# Protein content of human 92-1 uveal melanoma cells carrying an empty lentiviral vector (1 to 245 of 2941)

92-1 is a widely used human uveal melanoma cell line, derived from a tumour of the pigmented uveal tract of the eye. These cells were transduced with an empty pLKO.1 lentiviral vector and selected with puromycin, so they serve as the control for shRNA knockdowns of the class IIa histone deacetylases HDAC4 and HDAC5. Whole-cell lysates were analysed by label-free mass spectrometry.

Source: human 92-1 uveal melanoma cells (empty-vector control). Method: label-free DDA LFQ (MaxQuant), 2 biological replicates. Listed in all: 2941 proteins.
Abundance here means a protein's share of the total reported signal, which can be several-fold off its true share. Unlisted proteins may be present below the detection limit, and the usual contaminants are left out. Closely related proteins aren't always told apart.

* HSP90AB1 (Heat shock protein HSP 90-beta): 25000 ppm
* ACTG1 (Actin, cytoplasmic 2): 24000 ppm
* FASN (Fatty acid synthase): 20000 ppm
* HSPA8 (Heat shock cognate 71 kDa protein): 20000 ppm
* EEF2 (Elongation factor 2): 18000 ppm
* TUBB (Tubulin beta chain): 15000 ppm
* GAPDH (Glyceraldehyde-3-phosphate dehydrogenase): 15000 ppm
* TUBA1B (Tubulin alpha-1B chain): 13000 ppm
* ENO1 (Alpha-enolase): 13000 ppm
* EEF1A1/EEF1A1P5 (Elongation factor 1-alpha 1): 13000 ppm
* MYH9 (Myosin-9): 11000 ppm
* ALDOA (Fructose-bisphosphate aldolase A): 11000 ppm
* HSPD1 (60 kDa heat shock protein, mitochondrial): 11000 ppm
* HSP90AA1 (Heat shock protein HSP 90-alpha): 11000 ppm
* TYRP1 (5,6-dihydroxyindole-2-carboxylic acid oxidase): 11000 ppm
* HSPA5 (Endoplasmic reticulum chaperone BiP): 11000 ppm
* LMNA (Prelamin-A/C): 9000 ppm
* PPIA (Peptidyl-prolyl cis-trans isomerase A): 8500 ppm
* ANXA5 (Annexin A5): 8000 ppm
* PDIA3 (Protein disulfide-isomerase A3): 8000 ppm
* TKT (Transketolase): 7600 ppm
* PRKDC (DNA-dependent protein kinase catalytic subunit): 7500 ppm
* HSP90B1 (Endoplasmin): 7400 ppm
* H2BC4/H2BC12/H2BC12L (Histone H2B type 1-C/E/F/G/I): 6700 ppm
* FLNA (Filamin-A): 6500 ppm
* CLTC (Clathrin heavy chain 1): 6400 ppm
* PKM (Pyruvate kinase PKM): 6400 ppm
* PGK1 (Phosphoglycerate kinase 1): 6300 ppm
* LDHB (L-lactate dehydrogenase B chain): 6200 ppm
* DYNC1H1 (Cytoplasmic dynein 1 heavy chain 1): 5900 ppm
* HSPA9 (Stress-70 protein, mitochondrial): 5200 ppm
* ACLY (ATP-citrate synthase): 5200 ppm
* YWHAZ (14-3-3 protein zeta/delta): 4900 ppm
* NCL (Nucleolin): 4700 ppm
* ATP5F1B (ATP synthase F(1) complex subunit beta, mitochondrial): 4600 ppm
* ACTN4 (Alpha-actinin-4): 4500 ppm
* VCP (Transitional endoplasmic reticulum ATPase): 4300 ppm
* SPTAN1 (Spectrin alpha chain, non-erythrocytic 1): 4300 ppm
* GANAB (Neutral alpha-glucosidase AB): 4300 ppm
* ATP5F1A (ATP synthase F(1) complex subunit alpha, mitochondrial): 4100 ppm
* LDHA (L-lactate dehydrogenase A chain): 3800 ppm
* MDH2 (Malate dehydrogenase, mitochondrial): 3800 ppm
* H4C1 (Histone H4): 3700 ppm
* UBA1 (Ubiquitin-like modifier-activating enzyme 1): 3600 ppm
* HMGB1/HMGB1P1 (High mobility group protein B1): 3600 ppm
* LRPPRC (Leucine-rich PPR motif-containing protein, mitochondrial): 3600 ppm
* TLN1 (Talin-1): 3600 ppm
* HNRNPU (Heterogeneous nuclear ribonucleoprotein U): 3400 ppm
* HSPA1B/HSPA1A (Heat shock 70 kDa protein 1B): 3400 ppm
* GSTP1 (Glutathione S-transferase P): 3200 ppm
* RPS27A (Ubiquitin-ribosomal protein eS31 fusion protein): 3100 ppm
* HSPH1 (Heat shock protein 105 kDa): 3000 ppm
* NPM1 (Nucleophosmin): 3000 ppm
* SPTBN1 (Spectrin beta chain, non-erythrocytic 1): 3000 ppm
* STIP1 (Stress-induced-phosphoprotein 1): 3000 ppm
* CALR (Calreticulin): 3000 ppm
* ANXA2/ANXA2P2 (Annexin A2): 2900 ppm
* HSPA4 (Heat shock 70 kDa protein 4): 2900 ppm
* P4HB (Protein disulfide-isomerase): 2900 ppm
* PRDX1 (Peroxiredoxin-1): 2900 ppm
* VIM (Vimentin): 2900 ppm
* SLC3A2 (Amino acid transporter heavy chain SLC3A2): 2800 ppm
* MTHFD1 (C-1-tetrahydrofolate synthase, cytoplasmic): 2800 ppm
* NNT (NAD(P) transhydrogenase, mitochondrial): 2700 ppm
* EIF4A1 (Eukaryotic initiation factor 4A-I): 2700 ppm
* KPNB1 (Importin subunit beta-1): 2600 ppm
* PYGB (Glycogen phosphorylase, brain form): 2600 ppm
* TUBB4B (Tubulin beta-4B chain): 2600 ppm
* ATP1A1 (Sodium/potassium-transporting ATPase subunit alpha-1): 2500 ppm
* TPI1 (Triosephosphate isomerase): 2500 ppm
* TPM3 (Tropomyosin 3): 2500 ppm
* XRCC5 (X-ray repair cross-complementing protein 5): 2500 ppm
* AARS1 (Alanine--tRNA ligase, cytoplasmic): 2400 ppm
* CCT6A (T-complex protein 1 subunit zeta): 2400 ppm
* HNRNPK (Heterogeneous nuclear ribonucleoprotein K): 2400 ppm
* HSPB1 (Heat shock protein beta-1): 2400 ppm
* KHSRP (Far upstream element-binding protein 2): 2300 ppm
* CANX (Calnexin): 2300 ppm
* PLEC (Plectin): 2300 ppm
* PGAM1 (Phosphoglycerate mutase 1): 2300 ppm
* IDH1 (Isocitrate dehydrogenase [NADP] cytoplasmic): 2300 ppm
* SHMT2 (Serine hydroxymethyltransferase, mitochondrial): 2300 ppm
* MSN (Moesin): 2200 ppm
* PARP1 (Poly [ADP-ribose] polymerase 1): 2200 ppm
* CCT3 (T-complex protein 1 subunit gamma): 2200 ppm
* GPI (Glucose-6-phosphate isomerase): 2200 ppm
* VAT1 (Synaptic vesicle membrane protein VAT-1 homolog): 2200 ppm
* CCT8 (T-complex protein 1 subunit theta): 2100 ppm
* XRCC6 (X-ray repair cross-complementing protein 6): 2100 ppm
* EEF1G (Elongation factor 1-gamma): 2100 ppm
* H2AC14/H2AC12/H2AC11/… (Histone H2A type 1-J): 2000 ppm
* GDI2 (Rab GDP dissociation inhibitor beta): 2000 ppm
* EPRS1 (Bifunctional glutamate/proline--tRNA ligase): 2000 ppm
* HSPA2 (Heat shock-related 70 kDa protein 2): 1900 ppm
* TRIM28 (Transcription intermediary factor 1-beta): 1900 ppm
* CAND1 (Cullin-associated NEDD8-dissociated protein 1): 1900 ppm
* SERPINH1 (Serpin H1): 1900 ppm
* NME1-NME2 (Nucleoside diphosphate kinase): 1900 ppm
* ATP6V1A (V-type proton ATPase catalytic subunit A): 1800 ppm
* SLC25A5 (ADP/ATP translocase 2): 1800 ppm
* RPSA (Small ribosomal subunit protein uS2): 1800 ppm
* HNRNPA2B1 (Heterogeneous nuclear ribonucleoproteins A2/B1): 1800 ppm
* VARS1 (Valine--tRNA ligase): 1800 ppm
* SND1 (Staphylococcal nuclease domain-containing protein 1): 1800 ppm
* ILF3 (Interleukin enhancer-binding factor 3): 1800 ppm
* CCT2 (T-complex protein 1 subunit beta): 1700 ppm
* HNRNPM (Heterogeneous nuclear ribonucleoprotein M): 1700 ppm
* MIF (Macrophage migration inhibitory factor): 1700 ppm
* MYH10 (Myosin-10): 1600 ppm
* PAICS (Bifunctional phosphoribosylaminoimidazole carboxylase/phosphoribosylaminoimidazole succinocarboxamide synthetase): 1600 ppm
* GOT2 (Aspartate aminotransferase, mitochondrial): 1600 ppm
* RAN (GTP-binding nuclear protein Ran): 1600 ppm
* PDIA6 (Protein disulfide-isomerase A6): 1600 ppm
* PPP2R1A (Serine/threonine-protein phosphatase 2A 65 kDa regulatory subunit A alpha isoform): 1600 ppm
* EEF1D (Elongation factor 1-delta): 1600 ppm
* NQO1 (NAD(P)H dehydrogenase [quinone] 1): 1600 ppm
* PABPC1 (Polyadenylate-binding protein 1): 1600 ppm
* ATP2A2 (Sarcoplasmic/endoplasmic reticulum calcium ATPase 2): 1500 ppm
* DDX39B (Spliceosome RNA helicase DDX39B): 1500 ppm
* AHCY (Adenosylhomocysteinase): 1500 ppm
* CCT4 (T-complex protein 1 subunit delta): 1500 ppm
* VDAC1 (Non-selective voltage-gated ion channel VDAC1): 1500 ppm
* TCP1 (T-complex protein 1 subunit alpha): 1500 ppm
* PLS3 (Plastin-3): 1500 ppm
* CCT7 (T-complex protein 1 subunit eta): 1500 ppm
* HADHA (Trifunctional enzyme subunit alpha, mitochondrial): 1500 ppm
* RPS3 (Small ribosomal subunit protein uS3): 1400 ppm
* HNRNPA1/HNRNPA1L3 (Heterogeneous nuclear ribonucleoprotein A1): 1400 ppm
* TUFM (Elongation factor Tu, mitochondrial): 1400 ppm
* ANXA6 (Annexin A6): 1400 ppm
* VDAC2 (Non-selective voltage-gated ion channel VDAC2): 1400 ppm
* CCT5 (T-complex protein 1 subunit epsilon): 1400 ppm
* RPL4 (Large ribosomal subunit protein uL4): 1400 ppm
* HNRNPL (Heterogeneous nuclear ribonucleoprotein L): 1400 ppm
* CFL1 (Cofilin-1): 1400 ppm
* ATP6V1B2 (V-type proton ATPase subunit B, brain isoform): 1400 ppm
* GARS1 (Glycine--tRNA ligase): 1300 ppm
* SFPQ (Splicing factor, proline- and glutamine-rich): 1300 ppm
* PEPD (Xaa-Pro dipeptidase): 1300 ppm
* VCL (Vinculin): 1300 ppm
* PMEL (Melanocyte protein PMEL): 1300 ppm
* DHX9 (ATP-dependent RNA helicase A): 1300 ppm
* ALDH1B1 (Aldehyde dehydrogenase X, mitochondrial): 1300 ppm
* ACTN1 (Alpha-actinin-1): 1300 ppm
* IPO5 (Importin-5): 1300 ppm
* PFN1 (Profilin-1): 1300 ppm
* CCAR2 (Cell cycle and apoptosis regulator protein 2): 1300 ppm
* FKBP4 (Peptidyl-prolyl cis-trans isomerase FKBP4): 1300 ppm
* PDIA4 (Protein disulfide-isomerase A4): 1200 ppm
* GART (Trifunctional purine biosynthetic protein adenosine-3): 1200 ppm
* RPL5 (Large ribosomal subunit protein uL18): 1200 ppm
* EIF2S3/EIF2S3B (Eukaryotic translation initiation factor 2 subunit 3): 1200 ppm
* CSE1L (Exportin-2): 1200 ppm
* PSAT1 (Phosphoserine aminotransferase): 1200 ppm
* IQGAP1 (Ras GTPase-activating-like protein IQGAP1): 1200 ppm
* RPS3A (Small ribosomal subunit protein eS1): 1200 ppm
* PRKCSH (Glucosidase 2 subunit beta): 1200 ppm
* SYNCRIP (Heterogeneous nuclear ribonucleoprotein Q): 1200 ppm
* MDH1 (Malate dehydrogenase, cytoplasmic): 1200 ppm
* TXNRD1 (Thioredoxin reductase 1, cytoplasmic): 1200 ppm
* HNRNPD (Heterogeneous nuclear ribonucleoprotein D0): 1100 ppm
* PA2G4 (Proliferation-associated protein 2G4): 1100 ppm
* CS (Citrate synthase, mitochondrial): 1100 ppm
* FUBP1 (Far upstream element-binding protein 1): 1100 ppm
* CAD (Multifunctional protein CAD): 1100 ppm
* TARS1 (Threonine--tRNA ligase 1, cytoplasmic): 1100 ppm
* PHB2 (Prohibitin-2): 1100 ppm
* LONP1 (Lon protease homolog, mitochondrial): 1100 ppm
* MCM4 (DNA replication licensing factor MCM4): 1100 ppm
* PGD (6-phosphogluconate dehydrogenase, decarboxylating): 1100 ppm
* EIF3A (Eukaryotic translation initiation factor 3 subunit A): 1100 ppm
* PCBP1 (Poly(rC)-binding protein 1): 1100 ppm
* LMNB1 (Lamin-B1): 1100 ppm
* TALDO1 (Transaldolase): 1100 ppm
* RRBP1 (Ribosome-binding protein 1): 1000 ppm
* GCN1 (Stalled ribosome sensor GCN1): 1000 ppm
* NONO (Non-POU domain-containing octamer-binding protein): 1000 ppm
* LARS1 (Leucine--tRNA ligase, cytoplasmic): 1000 ppm
* CLIC1 (Chloride intracellular channel protein 1): 1000 ppm
* LRRC59 (Leucine-rich repeat-containing protein 59): 1000 ppm
* RPL10A (Large ribosomal subunit protein uL1): 1000 ppm
* SET (Protein SET): 990 ppm
* PFAS (Phosphoribosylformylglycinamidine synthase): 980 ppm
* PHB1 (Prohibitin 1): 970 ppm
* RACK1 (Small ribosomal subunit protein RACK1): 960 ppm
* H3C15 (Histone H3.2): 950 ppm
* TFRC (Transferrin receptor protein 1): 950 ppm
* NPEPPS (Puromycin-sensitive aminopeptidase): 950 ppm
* RPN1 (Dolichyl-diphosphooligosaccharide--protein glycosyltransferase subunit 1): 950 ppm
* SNRNP200 (U5 small nuclear ribonucleoprotein 200 kDa helicase): 950 ppm
* IARS1 (Isoleucine--tRNA ligase, cytoplasmic): 940 ppm
* FLNC (Filamin-C): 940 ppm
* PPIB (Peptidyl-prolyl cis-trans isomerase B): 940 ppm
* CD44 (CD44 antigen): 930 ppm
* ACO2 (Aconitate hydratase, mitochondrial): 920 ppm
* UQCRC1 (Cytochrome b-c1 complex subunit 1, mitochondrial): 920 ppm
* ATIC (Bifunctional purine biosynthesis protein ATIC): 920 ppm
* PSMA1 (Proteasome subunit alpha type-1): 920 ppm
* RPL7 (Large ribosomal subunit protein uL30): 920 ppm
* FSCN1 (Fascin): 910 ppm
* RPL7A (Large ribosomal subunit protein eL8): 900 ppm
* YWHAB (14-3-3 protein beta/alpha): 900 ppm
* APEX1 (DNA repair nuclease/redox regulator APEX1): 900 ppm
* HMGCS1 (Hydroxymethylglutaryl-CoA synthase, cytoplasmic): 890 ppm
* GLS (Glutaminase kidney isoform, mitochondrial): 890 ppm
* MCM7 (DNA replication licensing factor MCM7): 880 ppm
* YWHAE (14-3-3 protein epsilon): 880 ppm
* ST13/ST13P5/ST13P4 (Hsc70-interacting protein): 870 ppm
* PTBP1 (Polypyrimidine tract-binding protein 1): 870 ppm
* NARS1 (Asparagine--tRNA ligase, cytoplasmic): 870 ppm
* TXNDC5 (Thioredoxin domain-containing protein 5): 870 ppm
* RPL3 (Large ribosomal subunit protein uL3): 870 ppm
* CHD4 (Chromodomain-helicase-DNA-binding protein 4): 840 ppm
* IMMT (MICOS complex subunit MIC60): 840 ppm
* RPS5 (Small ribosomal subunit protein uS7): 830 ppm
* RCC2 (Protein RCC2): 830 ppm
* TPR (Nucleoprotein TPR): 830 ppm
* EIF4G1 (Eukaryotic translation initiation factor 4 gamma 1): 820 ppm
* TRAP1 (Heat shock protein 75 kDa, mitochondrial): 820 ppm
* POR (NADPH--cytochrome P450 reductase): 820 ppm
* RPL12 (Large ribosomal subunit protein uL11): 810 ppm
* ILF2 (Interleukin enhancer-binding factor 2): 810 ppm
* MAT2A (S-adenosylmethionine synthase isoform type-2): 800 ppm
* VPS35 (Vacuolar protein sorting-associated protein 35): 790 ppm
* HSPE1 (10 kDa heat shock protein, mitochondrial): 790 ppm
* SSB (Lupus La protein): 790 ppm
* PSMD2 (26S proteasome non-ATPase regulatory subunit 2): 780 ppm
* UQCRC2 (Cytochrome b-c1 complex subunit 2, mitochondrial): 780 ppm
* IMPDH2 (Inosine-5'-monophosphate dehydrogenase 2): 780 ppm
* SF3B3 (Splicing factor 3B subunit 3): 780 ppm
* GLUD1 (Glutamate dehydrogenase 1, mitochondrial): 780 ppm
* TNPO1 (Transportin-1): 770 ppm
* RARS1 (Arginine--tRNA ligase, cytoplasmic): 770 ppm
* FABP5 (Fatty acid-binding protein 5): 760 ppm
* HNRNPC (Heterogeneous nuclear ribonucleoproteins C1/C2): 760 ppm
* DPYSL2 (Dihydropyrimidinase-related protein 2): 760 ppm
* WARS1 (Tryptophan--tRNA ligase, cytoplasmic): 750 ppm
* RUVBL2 (RuvB-like 2): 750 ppm
* HK1 (Hexokinase-1): 740 ppm
* FDPS (Farnesyl pyrophosphate synthase): 740 ppm
* SLC25A13 (Electrogenic aspartate/glutamate antiporter SLC25A13, mitochondrial): 740 ppm
* MCM3 (DNA replication licensing factor MCM3): 740 ppm
* EIF3C/EIF3CL (Eukaryotic translation initiation factor 3 subunit C): 730 ppm
* HADHB (Trifunctional enzyme subunit beta, mitochondrial): 730 ppm
* DHX15 (ATP-dependent RNA helicase DHX15): 730 ppm

Besides the usual abundant chaperones, cytoskeletal proteins and glycolytic enzymes, the melanosomal enzyme TYRP1 ranks among the most abundant proteins, which fits the melanocytic origin of these cells. Fatty acid synthase (FASN) also ranks unusually high.